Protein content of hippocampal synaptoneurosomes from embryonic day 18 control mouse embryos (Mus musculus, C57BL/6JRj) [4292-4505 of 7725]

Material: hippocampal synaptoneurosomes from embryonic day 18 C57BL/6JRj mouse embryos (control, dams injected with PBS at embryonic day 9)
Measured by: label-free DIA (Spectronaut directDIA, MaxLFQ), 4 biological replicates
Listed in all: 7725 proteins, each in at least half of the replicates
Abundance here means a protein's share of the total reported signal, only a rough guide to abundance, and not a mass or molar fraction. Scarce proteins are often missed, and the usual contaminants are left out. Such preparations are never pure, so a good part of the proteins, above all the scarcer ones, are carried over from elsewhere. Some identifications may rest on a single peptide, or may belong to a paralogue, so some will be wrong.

Sox2 – Transcription factor SOX-2	17 ppm, annotated in: nucleus and cytoplasm
Osgep – tRNA N6-adenosine threonylcarbamoyltransferase	17 ppm, annotated in: cytoplasm and nucleus
Vma12 – Vacuolar ATPase assembly protein VMA12	17 ppm, annotated in: cytoplasmic vesicle and copi-coated vesicle membrane
Gprasp3 – G protein-coupled receptor associated sorting protein 3	17 ppm, annotated in: cytoplasm and nucleus
Cul4a – Cullin-4A	17 ppm
Rufy1 – RUN and FYVE domain-containing protein 1	17 ppm, annotated in: early endosome membrane
Gja1 – Gap junction alpha-1 protein	17 ppm, annotated in: cell membrane and cell junction
Arl5a – ADP-ribosylation factor-like protein 5A	17 ppm
Smyd3 – Histone-lysine N-methyltransferase SMYD3	17 ppm, annotated in: cytoplasm and nucleus
Pomgnt1 – Protein O-linked-mannose beta-1,2-N-acetylglucosaminyltransferase 1	17 ppm, annotated in: Golgi
Apba3 – Amyloid-beta A4 precursor protein-binding family A member 3	17 ppm, annotated in: cytoplasm and perinuclear region
Cnksr2 – Connector enhancer of kinase suppressor of ras 2	17 ppm, annotated in: cytoplasm and membrane
Faxc – Failed axon connections homolog	17 ppm, annotated in: membrane
Dync2h1 – Cytoplasmic dynein 2 heavy chain 1	17 ppm, annotated in: cytoplasm and cytoskeleton
Ctc1 – CST complex subunit CTC1	17 ppm, annotated in: nucleus and chromosome
Slc16a2 – Monocarboxylate transporter 8	17 ppm, annotated in: cell membrane and apical cell membrane
Smpdl3b – Acid sphingomyelinase-like phosphodiesterase 3b	17 ppm, annotated in: secreted and cell membrane
Gtpbp8 – GTP-binding protein 8	17 ppm
Pet117 – Protein PET117 homolog, mitochondrial	17 ppm, annotated in: mitochondrion
Slc35c1 – GDP-fucose transporter 1	17 ppm, annotated in: Golgi
Thumpd3 – tRNA (guanine(6)-N(2))-methyltransferase THUMP3	17 ppm, annotated in: cytoplasm
Chchd7 – Coiled-coil-helix-coiled-coil-helix domain-containing protein 7	17 ppm, annotated in: mitochondrion
Gmpr2 – GMP reductase 2	17 ppm
Gatm – Glycine amidinotransferase, mitochondrial	17 ppm, annotated in: mitochondrion
Pex1 – Peroxisomal ATPase PEX1	17 ppm, annotated in: cytoplasm and cytosol
Fgf13 – Fibroblast growth factor 13	17 ppm, annotated in: cell projection and filopodium
Polrmt – DNA-directed RNA polymerase, mitochondrial	17 ppm, annotated in: mitochondrion
Ror2 – Tyrosine-protein kinase transmembrane receptor ROR2	17 ppm, annotated in: cell membrane
Ccp110 – Centriolar coiled-coil protein of 110 kDa	17 ppm, annotated in: cytoplasm and cytoskeleton
Dagla – Diacylglycerol lipase-alpha	17 ppm, annotated in: cell membrane and cell projection
Dop1b – Protein DOP1B	17 ppm, annotated in: early endosome membrane and Golgi
Senp3 – Sentrin-specific protease 3	17 ppm, annotated in: nucleus and nucleolus
Anpep – Aminopeptidase N	17 ppm, annotated in: cell membrane
Thg1l – Probable tRNA(His) guanylyltransferase	17 ppm, annotated in: cytoplasm and mitochondrion
Elp5 – Elongator complex protein 5	17 ppm, annotated in: nucleus and cytoplasm
H2-D1 – H-2 class I histocompatibility antigen, D-B alpha chain	17 ppm, annotated in: membrane
Kcnj10 – ATP-sensitive inward rectifier potassium channel 10	17 ppm, annotated in: membrane and basolateral cell membrane
Usp15 – Ubiquitin carboxyl-terminal hydrolase 15	17 ppm, annotated in: cytoplasm and nucleus
Abca2 – ATP-binding cassette sub-family A member 2	17 ppm, annotated in: endosome membrane and lysosome
Pdlim5 – PDZ and LIM domain protein 5	17 ppm, annotated in: postsynaptic density and presynapse
Pik3ca – Phosphatidylinositol 4,5-bisphosphate 3-kinase catalytic subunit alpha isoform	17 ppm
Fbxo10 – F-box only protein 10	17 ppm, annotated in: cytoplasm
Fam89b – Leucine repeat adapter protein 25	17 ppm, annotated in: cytoplasm and cell projection
Tmem101 – Transmembrane protein 101	17 ppm, annotated in: membrane
Galnt11 – Polypeptide N-acetylgalactosaminyltransferase 11	17 ppm, annotated in: Golgi
Kif3b – Kinesin-like protein KIF3B	17 ppm, annotated in: cytoplasm and cytoskeleton
Esyt1 – Extended synaptotagmin-1	17 ppm, annotated in: endoplasmic reticulum and cell membrane
Kifbp – KIF-binding protein	17 ppm, annotated in: cytoplasm and cytoskeleton
Msi1 – RNA-binding protein Musashi homolog 1	17 ppm, annotated in: cytoplasm and nucleus
Samd1 – Sterile alpha motif domain-containing protein 1	17 ppm, annotated in: nucleus and chromosome
Myh14 – Myosin-14	17 ppm
Clvs1 – Clavesin-1	17 ppm, annotated in: Golgi and early endosome membrane
Kat2a – Histone acetyltransferase KAT2A	17 ppm, annotated in: nucleus and chromosome
Syngap1 – Ras/Rap GTPase-activating protein SynGAP	17 ppm, annotated in: membrane and synapse
Smim12 – Small integral membrane protein 12	17 ppm, annotated in: membrane
Gnptab – N-acetylglucosamine-1-phosphotransferase subunits alpha/beta	17 ppm, annotated in: Golgi
Adgrl2 – Adhesion G protein-coupled receptor L2	17 ppm, annotated in: postsynaptic cell membrane
Sipa1l2 – Signal-induced proliferation-associated 1-like protein 2	17 ppm
Cdc42ep1 – Cdc42 effector protein 1	17 ppm, annotated in: endomembrane system and cytoplasm
Gmds – GDP-mannose 4,6 dehydratase	17 ppm
Dvl3 – Segment polarity protein dishevelled homolog DVL-3	17 ppm, annotated in: cytoplasm
Ric8b – Chaperone Ric-8B	17 ppm, annotated in: cytoplasm and cell cortex
Tmem50a – Transmembrane protein 50A	17 ppm, annotated in: membrane
Bag5 – BAG family molecular chaperone regulator 5	17 ppm
Smap2 – Stromal membrane-associated protein 2	17 ppm, annotated in: cytoplasm
Mgat4b – Alpha-1,3-mannosyl-glycoprotein 4-beta-N-acetylglucosaminyltransferase B	17 ppm, annotated in: Golgi
Actg1 – Actin, cytoplasmic 2	17 ppm, annotated in: cytoplasm and cytoskeleton
Znf706 – Zinc finger protein 706	17 ppm, annotated in: cytoplasm and nucleus
Pik3c3 – Phosphatidylinositol 3-kinase catalytic subunit type 3	17 ppm, annotated in: midbody and late endosome
Nutf2 – Nuclear transport factor 2	17 ppm, annotated in: cytoplasm and cytosol
Cox17 – Cytochrome c oxidase copper chaperone	17 ppm, annotated in: mitochondrion and cytoplasm
B4galnt4 – N-acetyl-beta-glucosaminyl-glycoprotein 4-beta-N-acetylgalactosaminyltransferase 1	17 ppm, annotated in: Golgi
Tax1bp3 – Tax1-binding protein 3	17 ppm, annotated in: cytoplasm and nucleus
Cpsf1 – Cleavage and polyadenylation specificity factor subunit 1	17 ppm, annotated in: nucleus and nucleoplasm
Adcy9 – Adenylate cyclase type 9	17 ppm, annotated in: cell membrane
Ephb3 – Ephrin type-B receptor 3	17 ppm, annotated in: cell membrane and cell projection
Smim14 – Small integral membrane protein 14	17 ppm, annotated in: endoplasmic reticulum
Arhgap23 – Rho GTPase-activating protein 23	17 ppm
Nfx1 – Transcriptional repressor NF-X1	17 ppm, annotated in: nucleus
Ddx39b – Spliceosome RNA helicase Ddx39b	17 ppm, annotated in: nucleus and cytoplasm
Fam193a – Protein FAM193A	17 ppm
Fem1b – Protein fem-1 homolog B	17 ppm, annotated in: cytoplasm and nucleus
Triobp – TRIO and F-actin-binding protein	17 ppm, annotated in: nucleus and cytoplasm
Nop9 – Nucleolar protein 9	17 ppm
Golph3 – Golgi phosphoprotein 3	17 ppm, annotated in: Golgi and mitochondrion
Spryd7 – SPRY domain-containing protein 7	17 ppm
Gpx8 – Probable glutathione peroxidase 8	17 ppm, annotated in: membrane
Exosc5 – Exosome complex component RRP46	17 ppm, annotated in: nucleus and nucleolus
Dgki – Diacylglycerol kinase iota	17 ppm, annotated in: cell projection and axon
Unc79 – Protein unc-79 homolog	17 ppm, annotated in: cell membrane
Smad3 – Mothers against decapentaplegic homolog 3	17 ppm, annotated in: cytoplasm and nucleus
Pdgfa – Platelet-derived growth factor subunit A	17 ppm, annotated in: secreted
Rabep2 – Rab GTPase-binding effector protein 2	17 ppm, annotated in: cytoplasm and early endosome
Blvra – Biliverdin reductase A	17 ppm, annotated in: cytoplasm and cytosol
Slco1c1 – Solute carrier organic anion transporter family member 1C1	17 ppm, annotated in: cell membrane
Sipa1l3 – Signal-induced proliferation-associated 1-like protein 3	17 ppm, annotated in: apical cell membrane
Chd5 – Chromodomain-helicase-DNA-binding protein 5	17 ppm, annotated in: nucleus and chromosome
Ptprk – Receptor-type tyrosine-protein phosphatase kappa	16 ppm, annotated in: membrane
Psme3ip1 – PSME3-interacting protein	16 ppm, annotated in: nucleus
Tmem59 – Transmembrane protein 59	16 ppm, annotated in: late endosome membrane and lysosome
Wipi2 – WD repeat domain phosphoinositide-interacting protein 2	16 ppm, annotated in: preautophagosomal structure membrane
Ube2g1 – Ubiquitin-conjugating enzyme E2 G1	16 ppm
Pcbd2 – Pterin-4-alpha-carbinolamine dehydratase 2	16 ppm
Hdac2 – Histone deacetylase 2	16 ppm, annotated in: nucleus and cytoplasm
Tubal3 – Tubulin alpha chain-like 3	16 ppm, annotated in: cytoplasm and cytoskeleton
Efl1 – Elongation factor-like GTPase 1	16 ppm
Fbh1 – F-box DNA helicase 1	16 ppm, annotated in: nucleus and chromosome
Commd7 – COMM domain-containing protein 7	16 ppm, annotated in: cytoplasmic vesicle
Pds5a – Sister chromatid cohesion protein PDS5 homolog A	16 ppm, annotated in: nucleus
Ssbp2 – Single-stranded DNA-binding protein 2	16 ppm, annotated in: nucleus
Trpm1 – Transient receptor potential cation channel subfamily M member 1	16 ppm, annotated in: cell membrane and endoplasmic reticulum
Cers2 – Ceramide synthase 2	16 ppm, annotated in: endoplasmic reticulum
Arfgap2 – ADP-ribosylation factor GTPase-activating protein 2	16 ppm, annotated in: cytoplasm and Golgi
Agpat5 – 1-acyl-sn-glycerol-3-phosphate acyltransferase epsilon	16 ppm, annotated in: endoplasmic reticulum and nucleus
Clstn3 – Calsyntenin-3	16 ppm, annotated in: postsynaptic cell membrane and endoplasmic reticulum
Mtatp6 – ATP synthase F(0) complex subunit a	16 ppm, annotated in: mitochondrion
Acy1 – Aminoacylase-1	16 ppm, annotated in: cytoplasm
Psmg1 – Proteasome assembly chaperone 1	16 ppm, annotated in: cytoplasm and endoplasmic reticulum
Ccdc136 – Coiled-coil domain-containing protein 136	16 ppm, annotated in: cytoplasmic vesicle and secretory vesicle
Ppat – Amidophosphoribosyltransferase	16 ppm
Eny2 – Transcription and mRNA export factor ENY2	16 ppm, annotated in: nucleus and nucleoplasm
Vps25 – Vacuolar protein-sorting-associated protein 25	16 ppm, annotated in: cytoplasm and endosome membrane
Stag1 – Cohesin subunit SA-1	16 ppm, annotated in: nucleus and chromosome
Txnrd2 – Thioredoxin reductase 2, mitochondrial	16 ppm, annotated in: mitochondrion
Smchd1 – Structural maintenance of chromosomes flexible hinge domain-containing protein 1	16 ppm, annotated in: chromosome
Pkd2 – Polycystin-2	16 ppm, annotated in: cell projection and cilium membrane
Lhfpl4 – LHFPL tetraspan subfamily member 4 protein	16 ppm, annotated in: cell projection and dendrite
Grn – Progranulin	16 ppm, annotated in: secreted and lysosome
Mocs3 – Adenylyltransferase and sulfurtransferase MOCS3	16 ppm, annotated in: cytoplasm and cytosol
Swi5 – DNA repair protein SWI5 homolog	16 ppm, annotated in: nucleus
Nudt8 – Mitochondrial coenzyme A diphosphatase NUDT8	16 ppm, annotated in: mitochondrion
Ncbp2 – Nuclear cap-binding protein subunit 2	16 ppm, annotated in: nucleus and cytoplasm
Atpaf1 – ATP synthase mitochondrial F1 complex assembly factor 1	16 ppm, annotated in: mitochondrion
Scyl1 – N-terminal kinase-like protein	16 ppm, annotated in: cytoplasm and cytoskeleton
Ubr1 – E3 ubiquitin-protein ligase UBR1	16 ppm, annotated in: cytoplasm and cytosol
Itgb5 – Integrin beta-5	16 ppm, annotated in: cell membrane
Arl6 – ADP-ribosylation factor-like protein 6	16 ppm, annotated in: cell projection and cilium membrane
Znf622 – Cytoplasmic 60S subunit biogenesis factor ZNF622	16 ppm, annotated in: cytoplasm and nucleus
Tcp11l1 – T-complex protein 11-like protein 1	16 ppm
Fkbp1a – Peptidyl-prolyl cis-trans isomerase FKBP1A	16 ppm, annotated in: cytoplasm and cytosol
Epha6 – Ephrin type-A receptor 6	16 ppm, annotated in: membrane
Sec22a – Vesicle-trafficking protein SEC22a	16 ppm, annotated in: endoplasmic reticulum
Upf2 – Regulator of nonsense transcripts 2	16 ppm, annotated in: cytoplasm and perinuclear region
Bpnt1 – 3'(2'),5'-bisphosphate nucleotidase 1	16 ppm
Ptprm – Receptor-type tyrosine-protein phosphatase mu	16 ppm, annotated in: cell membrane
Mctp1 – Multiple C2 and transmembrane domain-containing protein 1	16 ppm, annotated in: cytoplasmic vesicle and secretory vesicle
Ercc6 – DNA excision repair protein ERCC-6	16 ppm, annotated in: nucleus and chromosome
Jag2 – Protein jagged-2	16 ppm, annotated in: membrane
Mlst8 – Target of rapamycin complex subunit LST8	16 ppm, annotated in: lysosome and cytoplasm
Pacsin3 – Protein kinase C and casein kinase II substrate protein 3	16 ppm, annotated in: cytoplasm and cell membrane
Flrt1 – Leucine-rich repeat transmembrane protein FLRT1	16 ppm, annotated in: cell membrane and endoplasmic reticulum
Ptdss1 – Phosphatidylserine synthase 1	16 ppm, annotated in: endoplasmic reticulum
Hgh1 – Protein HGH1 homolog	16 ppm
Txlna – Alpha-taxilin	16 ppm
Ppm1e – Protein phosphatase 1E	16 ppm, annotated in: nucleus and cytoplasm
Ubqln1 – Ubiquilin-1	16 ppm, annotated in: nucleus and cytoplasm
Pold1 – DNA polymerase delta catalytic subunit	16 ppm, annotated in: nucleus
Rgs19 – Regulator of G-protein signaling 19	16 ppm, annotated in: membrane
Nat14 – Probable N-acetyltransferase 14	16 ppm, annotated in: membrane
Q9CYI0 – Protein Njmu-R1	16 ppm
Nudt5 – ADP-sugar pyrophosphatase	16 ppm, annotated in: nucleus
St3gal3 – CMP-N-acetylneuraminate-beta-1,4-galactoside alpha-2,3-sialyltransferase	16 ppm, annotated in: membrane and Golgi
Mapk7 – Mitogen-activated protein kinase 7	16 ppm, annotated in: cytoplasm and nucleus
Tmem185a – Transmembrane protein 185A	16 ppm, annotated in: cell projection and dendrite
Insm1 – Insulinoma-associated protein 1	16 ppm, annotated in: nucleus
Tbc1d10a – TBC1 domain family member 10A	16 ppm, annotated in: cell projection and microvillus
Cd2bp2 – CD2 antigen cytoplasmic tail-binding protein 2	16 ppm, annotated in: cytoplasm and nucleus
Ctsl – Procathepsin L	16 ppm, annotated in: lysosome and apical cell membrane
Cox10 – Protoheme IX farnesyltransferase, mitochondrial	16 ppm, annotated in: mitochondrion
Minar2 – Major intrinsically disordered NOTCH2-binding receptor 1-like homolog	16 ppm, annotated in: lysosome and endoplasmic reticulum
Wdr18 – WD repeat-containing protein 18	16 ppm, annotated in: nucleus and nucleolus
Klhl9 – Kelch-like protein 9	16 ppm
Mpdz – Multiple PDZ domain protein	16 ppm, annotated in: cell membrane and apical cell membrane
Pik3r4 – Phosphoinositide 3-kinase regulatory subunit 4	16 ppm, annotated in: late endosome and cytoplasmic vesicle
TMEM229B – Transmembrane protein 229B	16 ppm, annotated in: membrane
Suco – SUN domain-containing ossification factor	16 ppm, annotated in: rough endoplasmic reticulum membrane
B4galt5 – Beta-1,4-galactosyltransferase 5	16 ppm, annotated in: Golgi
Kpna6 – Importin subunit alpha-7	16 ppm, annotated in: cytoplasm
Bloc1s2 – Biogenesis of lysosome-related organelles complex 1 subunit 2	16 ppm, annotated in: cytoplasm and cytoskeleton
Elapor1 – Endosome/lysosome-associated apoptosis and autophagy regulator 1	16 ppm, annotated in: cell membrane and late endosome membrane
Slk – STE20-like serine/threonine-protein kinase	16 ppm, annotated in: cytoplasm
Gpr107 – Protein GPR107	16 ppm, annotated in: cell membrane and Golgi
Mgat5b – Alpha-1,6-mannosylglycoprotein 6-beta-N-acetylglucosaminyltransferase B	16 ppm, annotated in: Golgi
Uqcc5 – Ubiquinol-cytochrome c reductase complex assembly factor 5	16 ppm, annotated in: mitochondrion
Mycbp – c-Myc-binding protein	16 ppm, annotated in: cytoplasm and nucleus
Rplp1 – Large ribosomal subunit protein P1	16 ppm
Saysd1 – SAYSvFN domain-containing protein 1	16 ppm, annotated in: endoplasmic reticulum and cytoplasmic vesicle membrane
Arl13b – ADP-ribosylation factor-like protein 13B	16 ppm, annotated in: cell projection and cilium membrane
Rwdd1 – RWD domain-containing protein 1	16 ppm
Cd63 – CD63 antigen	16 ppm, annotated in: cell membrane and lysosome
Seh1l – Nucleoporin SEH1	16 ppm, annotated in: chromosome and centromere
Sharpin – Sharpin	16 ppm, annotated in: cytoplasm and cytosol
Grm1 – Metabotropic glutamate receptor 1	16 ppm, annotated in: cell membrane and postsynaptic cell membrane
Zmym3 – Zinc finger MYM-type protein 3	16 ppm, annotated in: nucleus
Gtf2f2 – General transcription factor IIF subunit 2	16 ppm, annotated in: nucleus
Gdap2 – Ganglioside-induced differentiation-associated protein 2	16 ppm
Irs1 – Insulin receptor substrate 1	16 ppm, annotated in: cytoplasm and nucleus
Ablim3 – Actin-binding LIM protein 3	16 ppm, annotated in: cytoplasm
Bsdc1 – BSD domain-containing protein 1	16 ppm
Fez1 – Fasciculation and elongation protein zeta-1	16 ppm, annotated in: cytoplasm and cytoskeleton
C2cd2 – C2 domain-containing protein 2	16 ppm, annotated in: membrane
Arhgap30 – Rho GTPase-activating protein 30	16 ppm, annotated in: cytoplasmic vesicle
Tspyl1 – Testis-specific Y-encoded-like protein 1	16 ppm, annotated in: nucleus and nucleolus
Palm3 – Paralemmin-3	16 ppm, annotated in: cytoplasm and cell membrane
Disp2 – Protein dispatched homolog 2	16 ppm, annotated in: membrane
Tax1bp1 – Tax1-binding protein 1 homolog	16 ppm, annotated in: cytoplasm and mitochondrion
Tbck – TBC domain-containing protein kinase-like protein	16 ppm, annotated in: cytoplasm and cytoskeleton
Egln1 – Egl nine homolog 1	16 ppm, annotated in: cytoplasm and nucleus
Hcn3 – Potassium/sodium hyperpolarization-activated cyclic nucleotide-gated channel 3	16 ppm, annotated in: cell membrane
Tor1b – Torsin-1B	16 ppm, annotated in: endoplasmic reticulum and nucleus
Trim9 – E3 ubiquitin-protein ligase TRIM9	16 ppm, annotated in: cytoplasm and cell projection
Gpr162 – Probable G-protein coupled receptor 162	16 ppm, annotated in: cell membrane
Me1 – NADP-dependent malic enzyme	16 ppm, annotated in: cytoplasm
Nherf2 – Na(+)/H(+) exchange regulatory cofactor NHE-RF2	16 ppm, annotated in: endomembrane system and nucleus